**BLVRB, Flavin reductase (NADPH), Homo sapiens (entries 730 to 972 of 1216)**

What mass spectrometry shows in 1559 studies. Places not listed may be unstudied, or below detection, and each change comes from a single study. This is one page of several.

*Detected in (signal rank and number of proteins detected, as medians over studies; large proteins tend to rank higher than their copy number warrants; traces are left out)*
3D bone model [#1600 of 3300 (1 study)]
SW620 cells [#2300 of 6800 (3 studies, 2200 to 2500)]
SiHa cells (Homo sapiens with Human papillomavirus type 16) [#1700 of 3900 (1 study)]
cholangiocytes [#2400 of 7500 (1 study)]
HMC3 cells [#2500 of 8100 (2 studies, 1500 to 3600)]
iPS cells [#1900 of 4300 (3 studies, 760 to 2000)]
HSC-6 cells [#1600 of 3200 (1 study)]
HK-2 cells (Homo sapiens with Severe acute respiratory syndrome coronavirus 2) [#1900 of 4300 (1 study)]
CD4+ CAR-T cells [#2000 of 5100 (1 study)]
CD4+ T cells [#2500 of 7700 (3 studies, 1300 to 5300)]
THP-1 cells (Homo sapiens with Mycobacterium marinum) [#1600 of 3100 (1 study)]
Merkel cell carcinoma xenograft tumor (Homo sapiens with Mus musculus) [#3000 of 11000 (1 study)]
MO3.13 cells [#1600 of 3200 (1 study)]
Patu-T cells [#1500 of 2800 (1 study)]
neural progenitor cells [#2400 of 6500 (2 studies, 2000 to 2700)]
induced regulatory T cells [#1700 of 3500 (1 study)]
testis [#2200 of 5700 (1 study)]
293T cells [#2200 of 5400 (2 studies, 1400 to 2900)]
HUVEC-CS cells [#2300 of 5900 (1 study)]
C1R cells [#1400 of 2200 (1 study)]
renal proximal tubular epithelial cells [#2600 of 7500 (1 study)]
bone marrow stromal cells [#1600 of 2800 (2 studies, 540 to 2600)]
C3A cells [#1800 of 3400 (1 study)]
hCMEC/D3 cells [#2200 of 5500 (2 studies)]
T cells [#1700 of 3300 (6 studies, 1100 to 2100)]
low-density neutrophils [#1700 of 3200 (1 study)]
ARPE-19 cells [#2500 of 6600 (2 studies, 840 to 4100)]
hepatic stellate cells [#2400 of 6400 (1 study)]
T2 cells [#2100 of 4700 (1 study)]
Kasumi-1 cells [#2000 of 4500 (3 studies, 1300 to 2300)]
pluripotent stem cell-derived neurons [#1900 of 4100 (1 study)]
PeTa cells [#1900 of 3700 (1 study)]
NCI-H1568 cells [#2600 of 7200 (1 study)]
trophectoderm stem cells [#1700 of 3000 (1 study)]
VCaP cells [#2400 of 6300 (2 studies, 2000 to 2900)]
Ewing sarcoma xenograft tumors (Homo sapiens with Mus musculus) [#2300 of 5600 (1 study)]
MOLT-16 cells [#1800 of 3400 (1 study)]
induced hepatocytes [#2400 of 5900 (1 study)]
OVCAR-3 cells [#2900 of 8700 (2 studies, 1200 to 4600)]
appendix [#1400 of 2000 (1 study)]
adipose-derived stem cells [#1700 of 3100 (1 study)]
tumor [#2500 of 6200 (1 study)]
SEM cells [#2800 of 8100 (1 study)]
neuroepithelial stem cells [#1800 of 3200 (1 study)]
renal proximal tubular epithelial cells (Homo sapiens with BK polyomavirus) [#2700 of 7500 (1 study)]
ES-2 cells [#2200 of 4800 (1 study)]
BT12 cells [#1600 of 2400 (1 study)]
293T cells (Homo sapiens with Severe acute respiratory syndrome coronavirus 2) [#2800 of 7600 (1 study)]
astrocytes (Homo sapiens with Severe acute respiratory syndrome coronavirus 2) [#2400 of 5600 (1 study)]
KYSE-270 cells [#2900 of 8300 (1 study)]
astrocytes (Homo sapiens with Human immunodeficiency virus 1 with Severe acute respiratory syndrome coronavirus 2) [#2400 of 5600 (1 study)]
SIG-M5 cells [#2500 of 5800 (1 study)]
stem cell-derived islets [#2200 of 4700 (1 study)]
cultured breast cell line [#2800 of 6900 (1 study)]
Huh7 cells (Homo sapiens with SARS coronavirus) [#2700 of 6500 (1 study)]
143B cells [#2200 of 4500 (1 study)]
blastocyst [#2500 of 5800 (1 study)]
podocytes [#1700 of 2700 (2 studies, 1600 to 1900)]
fibroblasts (Homo sapiens with Murine respirovirus) [#2900 of 7300 (1 study)]
NCI-H23 cells [#2500 of 5400 (2 studies, 1400 to 3600)]
mammary epithelial and breast cancer cell lines [#2200 of 4300 (1 study)]
UM-UC-3 cells [#2400 of 5200 (1 study)]
HK-2 cells [#2300 of 4600 (2 studies, 2300 to 2400)]
astrocytes [#2400 of 4800 (2 studies, 2000 to 2700)]
LN-229 cells [#1800 of 2900 (1 study)]
fibroblasts [#2800 of 6800 (5 studies, 1900 to 3200)]
giant cell tumor of bone cells [#2900 of 7000 (1 study)]
SNU-C5 cells [#3100 of 8000 (1 study)]
KBM-7 cells [#3100 of 7500 (1 study)]
DKFZ-BT66 cells [#2700 of 5700 (1 study)]
tumor pericytes [#2700 of 5600 (1 study)]
GSC456 glioblastoma stem cells [#3000 of 7000 (1 study)]
SNU-C5 cells (Homo sapiens with Escherichia coli) [#3400 of 9100 (1 study)]
LOUCY cells [#2200 of 3600 (1 study)]
C-28/I2 cells [#2200 of 3800 (1 study)]
osteosarcoma cells [#3000 of 7100 (1 study)]
MelJuSo cells [#3000 of 6700 (1 study)]
HSB-2 cells [#2100 of 3300 (1 study)]
OCI-AML2 cells [#2800 of 6100 (1 study)]
Hs 578T cells [#2800 of 5800 (1 study)]
iPSC-derived neurons [#3000 of 6800 (6 studies, 2500 to 5200)]
1BR3-hTERT cells [#3200 of 7400 (1 study)]
MEL202 R625G-DEG cells [#3300 of 7900 (1 study)]
MDA-MB-231-LM2 cells [#2800 of 5600 (1 study)]
HaCaT cells (Homo sapiens with Human alphaherpesvirus 1) [#2800 of 5800 (1 study)]
NIH:OVCAR-3 cells [#2700 of 4900 (1 study)]
OVSAHO cells [#2700 of 5000 (1 study)]
HPB-ALL cells [#2200 of 3200 (1 study)]
OCI-Ly1 cells [#3400 of 7900 (1 study)]
embryonic stem cells [#3300 of 7200 (5 studies, 1000 to 4100)]
induced neurons [#3400 of 7600 (3 studies, 2600 to 4400)]
SW480 and SW620 cells [#2400 of 3700 (1 study)]
SH-SY5Y cells [#3400 of 7500 (10 studies, middle half 2400 to 4000)]
THP-1 macrophages (Homo sapiens with Vaccinia virus) [#3400 of 7200 (1 study)]
HLE-B3 cells [#2800 of 4600 (1 study)]
CuFi-5 cells [#2500 of 3700 (1 study)]
CD8+ CAR-T cells [#3300 of 6400 (1 study)]
NCI-H929 cells [#3900 of 8500 (1 study)]
NT2-D1 cells [#3000 of 4800 (1 study)]
WaGa cells (Homo sapiens with Merkel cell polyomavirus) [#2700 of 4000 (1 study)]
NB4 cells [#3100 of 4900 (2 studies, 2400 to 3800)]
iPSC-derived neuronal cells [#4200 of 7600 (1 study)]
LM2 cells [#4100 of 7400 (1 study)]
PEO1 cells [#4100 of 6300 (1 study)]
SK-N-BE(2) cells [#4300 of 6800 (2 studies, 4000 to 4500)]
fibroblasts (Homo sapiens with Human betaherpesvirus 5) [#4300 of 6900 (1 study)]
embryoid bodies [#4600 of 7200 (1 study)]
RC-K8 cells [#5100 of 7800 (1 study)]
iPSC-derived dopaminergic neurons [#5600 of 8800 (1 study)]
JJN-3 cells [#5500 of 8400 (1 study)]

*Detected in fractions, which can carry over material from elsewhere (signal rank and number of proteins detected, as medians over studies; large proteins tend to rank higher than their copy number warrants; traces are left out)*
blood, depleted of abundant proteins [#13 of 710 (1 study)]
K562 cells, lysosomal insoluble fraction [#68 of 3600 (1 study)]
IMR-90 cells, soluble fraction [#110 of 7100 (1 study)]
HepaRG cells, culture medium [#52 of 640 (1 study)]
liver, RIPA-soluble fraction [#110 of 2200 (1 study)]
hemodialysis filter membrane eluate, eluate [#83 of 1000 (1 study)]
kidney tubulointerstitium, extracellular matrix-enriched fraction [#110 of 1500 (1 study)]
lung, soluble fraction [#140 of 2300 (1 study)]
circulating angiogenic cells, culture medium [#110 of 1100 (1 study)]
LS1034 cells, culture medium [#280 of 5700 (1 study)]
MEG-01 cells, secretome [#190 of 2300 (1 study)]
neutrophils, cytosol [#160 of 1500 (1 study)]
red blood cells, membrane vesicles [#82 of 410 (1 study)]
engineered vascular tissue, ECM-enriched extract (guanidine) [#360 of 7800 (1 study)]
gastric mucus, mucus [#130 of 970 (1 study)]
liver, S9 fraction [#120 of 850 (1 study)]
breast adipose tissue, extracellular vesicles [#200 of 2300 (1 study)]
fibroblasts, cytosol [#340 of 6100 (1 study)]
fibroblasts, cytosol (Homo sapiens with Murine respirovirus) [#340 of 5900 (1 study)]
aorta, whole extract [#160 of 1200 (1 study)]
seminal plasma, extracellular vesicles [#220 of 2200 (1 study)]
red blood cells, membranes [#130 of 770 (2 studies, 87 to 170)]
MIA PaCa-2 cells, soluble fraction [#210 of 2000 (1 study)]
skin, cellular extract [#190 of 1500 (1 study)]
liver, RIPA-insoluble fraction [#200 of 1600 (1 study)]
kidney machine perfusate, depleted of abundant proteins [#120 of 600 (1 study)]
primary hepatocytes, culture medium [#150 of 870 (1 study)]
retina, lysis buffer extract [#350 of 4400 (1 study)]
MDA-MB-231 cells, cytosol [#340 of 4200 (1 study)]
16HBE14o- cells, microvesicles [#360 of 3800 (1 study)]
engineered vascular tissue, soluble extract [#530 of 8100 (1 study)]
blood plasma, depleted of abundant proteins [#240 of 1500 (8 studies, middle half 200 to 310)]
cerebral cortex, sarkosyl-insoluble fraction [#280 of 1800 (1 study)]
liver, low-speed pellet [#400 of 3600 (1 study)]
pancreatic ductal adenocarcinoma cells, secretome [#380 of 3100 (1 study)]
white matter, extracellular vesicles [#420 of 3500 (1 study)]
H2228 cells, culture medium [#260 of 1300 (1 study)]
blood serum, depleted of abundant proteins [#230 of 1100 (3 studies, 220 to 260)]
SiHa cells, cytoplasm [#340 of 2200 (1 study)]
Caco-2 cells, culture medium [#330 of 2100 (2 studies, 270 to 400)]
liver, microsomes [#460 of 3800 (1 study)]
virions (Human betaherpesvirus 5 with Homo sapiens) [#400 of 2800 (1 study)]
LoVo cells, culture medium [#350 of 2100 (1 study)]
K562 cells, NP-40-soluble fraction [#570 of 5400 (1 study)]
SW480 cells, culture medium [#480 of 3700 (2 studies, 390 to 560)]
MCF-7 cells, extracellular vesicles [#380 of 2400 (2 studies, 130 to 640)]
carotid atherosclerotic plaque, extracellular vesicles [#240 of 900 (1 study)]
amniotic fluid, extracellular vesicles [#470 of 3400 (3 studies, 350 to 710)]
stomach, ultrafiltrate below 10 kDa [#340 of 1700 (1 study)]
K562 cells, extracellular vesicles [#340 of 1700 (2 studies, 280 to 400)]
KU812 cells, RNA-binding proteome [#310 of 1400 (1 study)]
HCT116 cells, cytoplasm [#460 of 3000 (2 studies, 460 to 470)]
16HBE14o- cells, extracellular vesicles [#300 of 1200 (1 study)]
foreskin fibroblasts, cytoplasm [#670 of 5900 (1 study)]
aorta, anion exchange late peak [#310 of 1200 (1 study)]
angular gyrus, sarkosyl-insoluble fraction [#590 of 4000 (1 study)]
frontal cortex, sarkosyl-insoluble fraction [#430 of 2100 (1 study)]
ascites, extracellular vesicles [#380 of 1600 (2 studies, 360 to 400)]
A549 cells, late endosomes (Homo sapiens with Influenza A virus) [#800 of 7200 (1 study)]
16HBE14o- cells, microvesicles (Homo sapiens with Mycobacteroides abscessus) [#640 of 4500 (1 study)]
COLO 205 cells, culture medium [#450 of 2200 (1 study)]
U937 cells, culture medium [#440 of 2100 (1 study)]
HCT116 cells, culture medium [#470 of 2400 (2 studies, 330 to 620)]
breast cancer cell lines, culture medium [#370 of 1500 (1 study)]
BxPC-3 cells, culture medium [#500 of 2600 (1 study)]
HNSCC cell lines, culture medium [#550 of 3000 (1 study)]
pancreatic cancer cell lines, cell surface [#600 of 3600 (1 study)]
A549 cells, early endosomes (Homo sapiens with Influenza A virus) [#870 of 7400 (1 study)]
H1299 cells, nuclear inclusions [#590 of 3300 (1 study)]
retina, RIPA buffer extract [#700 of 4600 (1 study)]
PC-3 cells, extracellular vesicles [#630 of 3600 (1 study)]
dermal fibroblasts, extracellular matrix [#400 of 1400 (1 study)]
urine, extracellular vesicles [#500 of 2200 (4 studies, 260 to 640)]
brain microvascular endothelial cells, culture medium [#440 of 1700 (1 study)]
LNCaP cells, extracellular vesicles [#690 of 3800 (1 study)]
HEK293F cells, cytosol [#600 of 2900 (1 study)]
aorta, heparin cation exchange peak [#490 of 1900 (1 study)]
nasal epithelial cells, mucus [#710 of 4000 (1 study)]
HT-29 cells, culture medium [#530 of 2200 (1 study)]
MDA-MB-231 cells, sheddome supernatant [#510 of 2100 (1 study)]
spinal cord, synaptoneurosomes [#850 of 5500 (1 study)]
metastatic melanoma tissue, extracellular vesicles [#960 of 6000 (1 study)]
MIA PaCa-2 cells, culture medium [#670 of 2600 (2 studies, 650 to 690)]
HEK293 cells, cytosol [#800 of 3500 (1 study)]
K562 cells, lysosomes [#830 of 3700 (1 study)]
U2OS cells, mitochondria-enriched membranes [#860 of 3900 (1 study)]
bronchial epithelial cells, mucus [#880 of 4000 (1 study)]
MDA-MB-468 cells, culture medium [#710 of 2400 (1 study)]
HEK293F cells, cytoplasm [#1100 of 5700 (1 study)]
angular gyrus, Sarkosyl-soluble fraction [#940 of 4000 (1 study)]
PANC-1 cells, culture medium [#840 of 2800 (1 study)]
colorectal cancer organoids, culture medium [#990 of 3700 (1 study)]
hippocampus, lysis buffer extract [#1100 of 4300 (1 study)]
HEK293 cells, soluble fraction [#1200 of 4300 (1 study)]
LAPC-4 cells, extracellular vesicles [#1500 of 5600 (1 study)]

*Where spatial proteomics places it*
cytosol [U2OS cells, Flp-In 293 cells, HEK293 cells, SGBS adipocytes, SGBS preadipocytes, THP-1 cells, iNeurons, iPSC-CMs, CFBE41o- cells, A549 cells]

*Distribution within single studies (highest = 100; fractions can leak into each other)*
haematopoietic and lymphoid cancer cell lines 100, breast cancer cell lines 80, prostate cancer cell lines 69, kidney cancer cell lines 68, down to upper aerodigestive tract cancer cell lines 30
SK-BR-3 cells 100, HCC1954 cells 59, MCF7 cells 57, LCC2 cells 55, down to BT-549 cells 28
HCC1419 cells 100, T47D cells 64, BT-20 cells 57, MCF7 cells 53, down to CAL-51 cells 26
MDA-MB-453 cells 100, HCC1599 cells 89, HCC1937 cells 84, MDA-MB-468 cells 74, down to BT-549 cells 41
hepatocytes 100, Kupffer cells 40, liver sinusoidal endothelial cells 10, hepatic stellate cells 7
foreskin fibroblasts 100, induced pluripotent stem cells 46, embryoid bodies 44
A-498 cells 100, Caki-2 cells 96, ECRF24 cells 20, ACHN cells 20, down to Caki-1 cells 12
SET-2 cells 100, UT-7 cells 70, HEL92.1.7 cells 51, MM1 cells 18, down to NB4 cells 1
G-361 cells 100, SK-MEL-3 cells 87, SK-MEL-1 cells 64, SH-4 cells 54, down to A375 cells 18
Kasumi-10 cells 100, COG-LL-394h cells 100, COG-LL-355h cells 66, NALM-6 cells 62, down to TMD5 cells 18
SU.86.86 cells 100, TT cells 28, COR-L24 cells 17, KYSE-270 cells 9
foreskin fibroblasts 100, embryonic stem cells 55, 2102Ep cells 42
NUGC cells 100, MKN cells 79, HFE cells 20
CAL-33 cells 100, SK-N-AS cells 26, HEK293T cells 23, Jurkat cells 17
U2OS cells 100, RPE1 cells 36, HCT116 cells 33, HEK293T cells 16
PLC/PRF/5 cells 100, HuH-1 cells 64, SNU-387 cells 52, HLF cells 35, down to Huh7 cells 6
K562 cells 100, NCI-H2030 cells 46, MCF7 cells 36, A431 cells 33, down to SK-MEL-147 cells 4
U266 cells extracellular vesicles 100, MM.1S cells extracellular vesicles 63, H929 cells extracellular vesicles 22
AsPC-1 cells 100, SW1990 cells 79, HPAC cells 38, Panc 10.05 cells 33, down to PANC-1 cells 16
K562 cells 100, MCF7 cells 64, A549 cells 63, LNCaP cells 62, down to Jurkat cells 19
PLC/PRF/5 cells 100, HuH-1 cells 65, SNU-387 cells 51, HLF cells 35, down to Huh7 cells 6
NCI-H1437 cells culture medium 100, NCI-H1975 cells culture medium 37, NCI-H23 cells culture medium 23
pancreatic stellate cells 100, PANC-1 and stellate cell co-culture 27, PANC-1 cells 25
CaOV3 cells 100, JHOC-5 cells 70, KURAMOCHI cells 67, SK-OV-3 cells 62, down to OVSAHO cells 9
reticulocytes 100, red blood cells 69, bone marrow reticulocytes 32
fractions of neural stem cells: cytosol 100, whole 77, nucleus 22
red blood cells 100, dermal interstitial fluid 1, blood plasma 1
MOLM-16 cells 100, K562 cells 51, NOMO-1 cells 6
MDA-MB-231 cells 100, MCF10A cells 61, BT-549 cells 41
fractions of aorta: whole extract 100, anion exchange early peak 18, anion exchange late peak 11
fractions of aorta: whole extract 100, heparin cation exchange peak 17, anion exchange late peak 12

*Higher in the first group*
human 22Rv1 prostate cancer cells; PeS-9 (4 µM, 48 h) vs DMSO vehicle: 3x (n=3)
3D intestinal tissue model of human colon; Entamoeba histolytica infection vs uninfected: 2.1x (n=3)
human A375 melanoma cells; auranofin vs untreated control: 1.7x (n=3)
human A375 melanoma cells; vemurafenib (24 h) vs untreated: 2.3x (n=3)
human A375 melanoma cells; riboflavin-deficient vs 1 µM riboflavin medium, 144 h: 1.7x (n=5)
BRAF-inhibitor-resistant human A375R melanoma cells selected with PLX4032 vs human A375 melanoma cells; BRAF-inhibitor-resistant A375R vs parental A375, both DMSO-treated: 1.9x (n=4)